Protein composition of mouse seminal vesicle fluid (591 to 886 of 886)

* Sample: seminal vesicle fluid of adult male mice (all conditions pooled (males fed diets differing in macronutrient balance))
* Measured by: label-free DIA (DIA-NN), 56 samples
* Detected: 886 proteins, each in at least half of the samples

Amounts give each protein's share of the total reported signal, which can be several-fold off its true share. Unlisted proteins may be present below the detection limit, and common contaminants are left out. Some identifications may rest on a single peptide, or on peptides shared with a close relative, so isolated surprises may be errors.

591. Isyna1  1.2 ppm, seen in 36 of 56
592. Snrpd3  1.2 ppm, seen in 44 of 56
593. Nap1l1  1.2 ppm, seen in 45 of 56
594. Cd47  1.2 ppm, seen in 33 of 56
595. Acadl  1.2 ppm, seen in 33 of 56
596. Akr7a2  1.2 ppm, seen in 40 of 56
597. Denr  1.2 ppm, seen in 37 of 56
598. Psma2  1.2 ppm, seen in 47 of 56
599. Rad23b  1.2 ppm, seen in 52 of 56
600. Rdx  1.2 ppm, seen in 33 of 56
601. Hnrnpu  1.2 ppm, seen in 45 of 56
602. Trim28  1.2 ppm, seen in 42 of 56
603. Man1c1  1.2 ppm, seen in 44 of 56
604. Rps2  1.2 ppm, seen in 38 of 56
605. Psmb1  1.2 ppm, seen in 52 of 56
606. Pgrmc2  1.2 ppm, seen in 43 of 56
607. Usp14  1.1 ppm, seen in 48 of 56
608. Anxa7  1.1 ppm, seen in 51 of 56
609. Cct4  1.1 ppm, seen in 37 of 56
610. Ndufs6  1.1 ppm, seen in 30 of 56
611. Uqcrq  1.1 ppm, seen in 34 of 56
612. Surf4  1.1 ppm, seen in 44 of 56
613. Capzb  1.1 ppm, seen in 32 of 56
614. Rps16  1.1 ppm, seen in 34 of 56
615. Atp1a1  1.1 ppm, seen in 44 of 56
616. Arsb  1.1 ppm
617. Prep  1.1 ppm, seen in 47 of 56
618. Ndufab1  1.1 ppm, seen in 37 of 56
619. Arpc2  1.1 ppm, seen in 41 of 56
620. Tardbp  1.1 ppm, seen in 43 of 56
621. Acp1  1.1 ppm, seen in 49 of 56
622. Alyref  1.1 ppm, seen in 37 of 56
623. Arfgap3  1.1 ppm, seen in 45 of 56
624. Esd  1.1 ppm, seen in 32 of 56
625. Vdac2  1.1 ppm, seen in 46 of 56
626. Bcat2  1.1 ppm, seen in 41 of 56
627. Comt  1.1 ppm, seen in 36 of 56
628. Ctnna1  1.1 ppm, seen in 33 of 56
629. Pdap1  1 ppm, seen in 35 of 56
630. Pdcd6ip  1 ppm, seen in 50 of 56
631. Serpina1e  1 ppm, seen in 44 of 56
632. Tgfb2  1 ppm, seen in 41 of 56
633. Stmn1  1 ppm, seen in 37 of 56
634. Timm13  1 ppm, seen in 32 of 56
635. Shmt1  1 ppm, seen in 39 of 56
636. Gc  1 ppm, seen in 49 of 56
637. Usp5  1 ppm, seen in 44 of 56
638. Aga  0.99 ppm, seen in 43 of 56
639. Echs1  0.99 ppm, seen in 38 of 56
640. Tex24  0.98 ppm, seen in 49 of 56
641. Echdc2  0.97 ppm, seen in 39 of 56
642. Eif3b  0.96 ppm, seen in 41 of 56
643. Gns  0.96 ppm, seen in 52 of 56
644. Pura  0.96 ppm, seen in 36 of 56
645. Cct6a  0.94 ppm, seen in 43 of 56
646. Uso1  0.92 ppm, seen in 37 of 56
647. Ldhb  0.91 ppm, seen in 34 of 56
648. Clint1  0.91 ppm, seen in 46 of 56
649. Pabpc4  0.91 ppm, seen in 45 of 56
650. Cgref1  0.9 ppm, seen in 41 of 56
651. A4galt  0.89 ppm, seen in 47 of 56
652. Tgfb3  0.88 ppm, seen in 50 of 56
653. Akr1b7  0.88 ppm, seen in 33 of 56
654. Pradc1  0.87 ppm, seen in 38 of 56
655. Galnt2  0.86 ppm, seen in 54 of 56
656. Srsf7  0.86 ppm, seen in 38 of 56
657. Psma6  0.86 ppm, seen in 31 of 56
658. Ak2  0.85 ppm, seen in 32 of 56
659. Eif3a  0.85 ppm, seen in 41 of 56
660. Ppt2  0.85 ppm, seen in 46 of 56
661. Lum  0.85 ppm, seen in 29 of 56
662. Ptpa  0.85 ppm, seen in 35 of 56
663. Ube2k  0.84 ppm, seen in 42 of 56
664. Khsrp  0.84 ppm, seen in 33 of 56
665. Rps15  0.83 ppm, seen in 40 of 56
666. Hspa4  0.83 ppm, seen in 37 of 56
667. Ddrgk1  0.82 ppm, seen in 29 of 56
668. Kyat1  0.81 ppm, seen in 36 of 56
669. Pak2  0.8 ppm, seen in 32 of 56
670. Lrrc26  0.8 ppm, seen in 44 of 56
671. Capn1  0.79 ppm, seen in 36 of 56
672. Chmp4b  0.79 ppm, seen in 38 of 56
673. Ndufa13  0.78 ppm, seen in 29 of 56
674. Stard10  0.78 ppm, seen in 38 of 56
675. Capza2  0.78 ppm, seen in 43 of 56
676. Slc25a3  0.76 ppm, seen in 37 of 56
677. Hibch  0.76 ppm, seen in 35 of 56
678. Rtcb  0.76 ppm, seen in 30 of 56
679. Ndufb10  0.75 ppm, seen in 45 of 56
680. Blvrb  0.75 ppm, seen in 36 of 56
681. Napa  0.74 ppm, seen in 41 of 56
682. Decr1  0.74 ppm, seen in 32 of 56
683. Ephx1  0.74 ppm, seen in 31 of 56
684. Grpel1  0.73 ppm, seen in 39 of 56
685. Cyb5r3  0.73 ppm, seen in 29 of 56
686. Tmed5  0.73 ppm, seen in 36 of 56
687. Cand1  0.73 ppm, seen in 34 of 56
688. Ckm  0.73 ppm, seen in 36 of 56
689. Tm9sf3  0.73 ppm, seen in 39 of 56
690. Ctnnd1  0.72 ppm, seen in 42 of 56
691. Psma3  0.71 ppm, seen in 45 of 56
692. Ndufs5  0.71 ppm, seen in 30 of 56
693. Ndufs8  0.71 ppm, seen in 39 of 56
694. Srsf1  0.71 ppm, seen in 38 of 56
695. Ranbp1  0.71 ppm, seen in 29 of 56
696. Pygb  0.7 ppm, seen in 39 of 56
697. Manba  0.7 ppm, seen in 52 of 56
698. Spcs1  0.7 ppm, seen in 33 of 56
699. Ssb  0.7 ppm, seen in 33 of 56
700. Ak1  0.7 ppm, seen in 33 of 56
701. Sec61a1  0.7 ppm, seen in 29 of 56
702. P3h4  0.7 ppm, seen in 54 of 56
703. Acat1  0.7 ppm, seen in 33 of 56
704. Snu13  0.69 ppm, seen in 37 of 56
705. Kpnb1  0.69 ppm, seen in 34 of 56
706. Sfxn3  0.68 ppm, seen in 44 of 56
707. Arpc5l  0.68 ppm, seen in 28 of 56
708. Wdr1  0.68 ppm, seen in 32 of 56
709. Mtpn  0.68 ppm, seen in 38 of 56
710. Tcp1  0.68 ppm, seen in 37 of 56
711. Rps9  0.68 ppm, seen in 40 of 56
712. Tollip  0.68 ppm, seen in 41 of 56
713. Eif3e  0.68 ppm, seen in 29 of 56
714. Capza1  0.67 ppm, seen in 40 of 56
715. Eif2s1  0.67 ppm, seen in 40 of 56
716. Pgm1  0.66 ppm, seen in 30 of 56
717. Clstn2  0.66 ppm, seen in 47 of 56
718. Dbt  0.64 ppm, seen in 38 of 56
719. Cct7  0.64 ppm, seen in 35 of 56
720. Bpnt1  0.64 ppm, seen in 30 of 56
721. Ces1c  0.64 ppm, seen in 41 of 56
722. Smpd1  0.64 ppm
723. Ola1  0.64 ppm, seen in 39 of 56
724. Tmem109  0.63 ppm, seen in 37 of 56
725. Sptan1  0.62 ppm, seen in 29 of 56
726. Suclg1  0.62 ppm, seen in 29 of 56
727. Sdha  0.61 ppm, seen in 36 of 56
728. Uqcrfs1  0.61 ppm, seen in 29 of 56
729. Rab10  0.6 ppm, seen in 34 of 56
730. Aldh1a7  0.6 ppm, seen in 33 of 56
731. Anxa3  0.6 ppm, seen in 29 of 56
732. Psma7  0.6 ppm, seen in 42 of 56
733. Scarb2  0.6 ppm, seen in 34 of 56
734. Sucla2  0.59 ppm, seen in 30 of 56
735. Rbbp9  0.59 ppm, seen in 29 of 56
736. Edf1  0.59 ppm, seen in 28 of 56
737. Psmc5  0.58 ppm, seen in 29 of 56
738. Arf6  0.58 ppm, seen in 38 of 56
739. Lima1  0.58 ppm, seen in 35 of 56
740. Iars1  0.57 ppm, seen in 44 of 56
741. Cnn3  0.57 ppm, seen in 35 of 56
742. Atp5mk  0.56 ppm, seen in 31 of 56
743. Hnrnpm  0.56 ppm, seen in 30 of 56
744. Mansc1  0.56 ppm, seen in 47 of 56
745. Ces1d  0.55 ppm, seen in 32 of 56
746. Proc  0.55 ppm, seen in 45 of 56
747. Psmc3  0.55 ppm, seen in 36 of 56
748. Srp54  0.54 ppm, seen in 29 of 56
749. Slc25a12  0.54 ppm, seen in 34 of 56
750. Sec11c  0.54 ppm, seen in 35 of 56
751. Nipsnap2  0.54 ppm, seen in 34 of 56
752. Flnb  0.52 ppm, seen in 35 of 56
753. Acsl1  0.52 ppm, seen in 30 of 56
754. Tpm3  0.52 ppm, seen in 28 of 56
755. Gm6498  0.52 ppm, seen in 35 of 56
756. Amt  0.52 ppm, seen in 28 of 56
757. Otub1  0.52 ppm, seen in 32 of 56
758. Srp19  0.51 ppm, seen in 28 of 56
759. Sri  0.51 ppm, seen in 34 of 56
760. Ogdh  0.51 ppm, seen in 38 of 56
761. Gmppa  0.51 ppm, seen in 28 of 56
762. Etf1  0.5 ppm, seen in 40 of 56
763. Dctn2  0.5 ppm, seen in 36 of 56
764. Ipo5  0.5 ppm, seen in 30 of 56
765. Tmed3  0.5 ppm, seen in 34 of 56
766. Serpinc1  0.5 ppm, seen in 42 of 56
767. Ptrh2  0.5 ppm, seen in 29 of 56
768. Srp72  0.49 ppm, seen in 41 of 56
769. Stim1  0.49 ppm, seen in 34 of 56
770. Gnptab  0.49 ppm, seen in 39 of 56
771. Mgat4a  0.48 ppm, seen in 35 of 56
772. Ndufb7  0.48 ppm, seen in 34 of 56
773. Hnrnpl  0.48 ppm, seen in 34 of 56
774. Ndufa8  0.48 ppm, seen in 36 of 56
775. Acbd3  0.48 ppm, seen in 36 of 56
776. Spr  0.48 ppm, seen in 34 of 56
777. Pycr1  0.47 ppm, seen in 34 of 56
778. Cab39l  0.46 ppm, seen in 29 of 56
779. Ufc1  0.46 ppm, seen in 32 of 56
780. Hsd17b10  0.46 ppm, seen in 32 of 56
781. Pzp  0.45 ppm, seen in 37 of 56
782. Galnt10  0.45 ppm, seen in 49 of 56
783. H1-4  0.45 ppm, seen in 32 of 56
784. Psmd8  0.44 ppm, seen in 36 of 56
785. Scfd1  0.44 ppm, seen in 30 of 56
786. Ddx5  0.44 ppm, seen in 38 of 56
787. Pdcd6  0.44 ppm, seen in 35 of 56
788. Kng1  0.42 ppm, seen in 33 of 56
789. Ddx1  0.41 ppm, seen in 33 of 56
790. Apoa2  0.41 ppm, seen in 28 of 56
791. Mettl26  0.41 ppm, seen in 34 of 56
792. Sfpq  0.41 ppm, seen in 33 of 56
793. Cab39  0.41 ppm, seen in 29 of 56
794. Acads  0.41 ppm, seen in 28 of 56
795. Cdv3  0.41 ppm, seen in 36 of 56
796. Pnp  0.4 ppm, seen in 39 of 56
797. Mycbp  0.4 ppm, seen in 30 of 56
798. Cisd2  0.4 ppm, seen in 31 of 56
799. Cyc1  0.4 ppm, seen in 31 of 56
800. Pafah1b3  0.4 ppm, seen in 42 of 56
801. Mug1  0.4 ppm, seen in 28 of 56
802. Gss  0.39 ppm, seen in 29 of 56
803. Has1  0.39 ppm, seen in 35 of 56
804. Gmfb  0.38 ppm, seen in 35 of 56
805. Cadm1  0.38 ppm, seen in 29 of 56
806. Mmut  0.38 ppm, seen in 32 of 56
807. Lamb2  0.38 ppm, seen in 44 of 56
808. Ndufs2  0.37 ppm, seen in 40 of 56
809. Cpd  0.37 ppm, seen in 34 of 56
810. Ppp1r7  0.37 ppm, seen in 28 of 56
811. Ostc  0.37 ppm, seen in 28 of 56
812. Eif4g1  0.36 ppm, seen in 29 of 56
813. Lsm3  0.36 ppm, seen in 38 of 56
814. Txnl1  0.36 ppm, seen in 40 of 56
815. Mlec  0.36 ppm, seen in 34 of 56
816. Blvra  0.35 ppm, seen in 31 of 56
817. Coro1b  0.35 ppm, seen in 33 of 56
818. Ndufa10  0.34 ppm, seen in 30 of 56
819. Ap1b1  0.34 ppm, seen in 32 of 56
820. Eif3c  0.34 ppm, seen in 32 of 56
821. Rps24  0.33 ppm, seen in 29 of 56
822. Fuca1  0.33 ppm, seen in 43 of 56
823. Blmh  0.32 ppm, seen in 39 of 56
824. Lypla1  0.32 ppm, seen in 32 of 56
825. Ivd  0.32 ppm, seen in 30 of 56
826. Iqgap1  0.32 ppm, seen in 31 of 56
827. Ddb1  0.32 ppm, seen in 30 of 56
828. Gmds  0.32 ppm, seen in 33 of 56
829. Cwh43  0.31 ppm, seen in 29 of 56
830. Cd63  0.31 ppm, seen in 39 of 56
831. Fam3d  0.31 ppm, seen in 50 of 56
832. Scrn2  0.3 ppm, seen in 34 of 56
833. Sec24c  0.3 ppm, seen in 30 of 56
834. Fam162a  0.29 ppm, seen in 29 of 56
835. Eif3i  0.29 ppm, seen in 34 of 56
836. Ndufs1  0.28 ppm, seen in 30 of 56
837. Psph  0.28 ppm, seen in 36 of 56
838. Cst6  0.28 ppm, seen in 42 of 56
839. Fasn  0.28 ppm, seen in 29 of 56
840. Hk1  0.28 ppm, seen in 28 of 56
841. Vwa5a  0.27 ppm, seen in 29 of 56
842. Psmd12  0.27 ppm, seen in 28 of 56
843. Pdgfd  0.27 ppm, seen in 37 of 56
844. Sec13  0.27 ppm, seen in 28 of 56
845. Ces2g  0.27 ppm, seen in 30 of 56
846. Nit2  0.26 ppm, seen in 29 of 56
847. Pcyox1  0.26 ppm, seen in 41 of 56
848. Nomo1  0.25 ppm, seen in 28 of 56
849. Cdk5rap3  0.25 ppm, seen in 28 of 56
850. Atic  0.25 ppm, seen in 30 of 56
851. Csf1  0.24 ppm, seen in 35 of 56
852. Lsm4  0.24 ppm, seen in 28 of 56
853. Sec23ip  0.24 ppm, seen in 36 of 56
854. Prom2  0.23 ppm, seen in 42 of 56
855. Samhd1  0.23 ppm, seen in 28 of 56
856. Podxl  0.23 ppm, seen in 30 of 56
857. Mien1  0.23 ppm, seen in 32 of 56
858. Ccs  0.23 ppm, seen in 30 of 56
859. Ltbp3  0.22 ppm, seen in 39 of 56
860. Galk1  0.22 ppm, seen in 29 of 56
861. Dnajc1  0.21 ppm, seen in 32 of 56
862. Naaa  0.21 ppm, seen in 28 of 56
863. Rab37  0.21 ppm, seen in 30 of 56
864. Dnase1l2  0.21 ppm, seen in 35 of 56
865. Dpp4  0.2 ppm, seen in 41 of 56
866. Dazap1  0.2 ppm, seen in 34 of 56
867. Htra2  0.19 ppm, seen in 29 of 56
868. Fut8  0.19 ppm, seen in 45 of 56
869. Mesd  0.18 ppm, seen in 33 of 56
870. Entpd6  0.18 ppm, seen in 43 of 56
871. Vps35  0.17 ppm, seen in 31 of 56
872. Guk1  0.16 ppm, seen in 32 of 56
873. Pdcd4  0.16 ppm, seen in 28 of 56
874. Atf6b  0.16 ppm, seen in 52 of 56
875. Glud1  0.16 ppm, seen in 31 of 56
876. Uxs1  0.15 ppm, seen in 49 of 56
877. Qdpr  0.14 ppm, seen in 30 of 56
878. Atp12a  0.12 ppm, seen in 31 of 56
879. Sar1a  0.12 ppm, seen in 30 of 56
880. Atp6v1g1  0.12 ppm, seen in 30 of 56
881. Ufl1  0.11 ppm, seen in 28 of 56
882. Mcts1  0.11 ppm, seen in 30 of 56
883. Dpy30  0.1 ppm, seen in 30 of 56
884. Hexa  0.084 ppm, seen in 28 of 56
885. Ccn2  0.06 ppm, seen in 29 of 56
886. Gba  0.057 ppm, seen in 29 of 56